GALNT7, Polypeptide N-acetylgalactosaminyltransferase, Sus scrofa

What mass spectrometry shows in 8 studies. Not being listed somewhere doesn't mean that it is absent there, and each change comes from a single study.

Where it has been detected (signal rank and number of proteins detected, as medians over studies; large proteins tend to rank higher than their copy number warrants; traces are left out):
stomach fundus — no. 250 of 2400 (1 study)
distal colon — no. 360 of 3200 (1 study)
stomach pylorus — no. 430 of 3000 (1 study)
anterior pituitary cells — no. 660 of 6400 (1 study)
granulosa cells — no. 590 of 3700 (2 studies, 430 to 750)
cecum — no. 600 of 3500 (1 study)
ileum — no. 630 of 3300 (1 study)
proximal colon — no. 730 of 3500 (1 study)
duodenum — no. 1000 of 3500 (1 study)
pancreatic ductal organoids — no. 1700 of 8300 (1 study)
jejunum — no. 1600 of 3500 (1 study)
pancreas — no. 3500 of 6500 (2 studies, 2500 to 4400)

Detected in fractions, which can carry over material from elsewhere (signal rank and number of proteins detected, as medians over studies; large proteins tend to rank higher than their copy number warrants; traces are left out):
gastric parietal cells, stimulation-associated vesicles — no. 23 of 2400 (1 study)
gastric parietal cells, tubulovesicles — no. 270 of 2400 (1 study)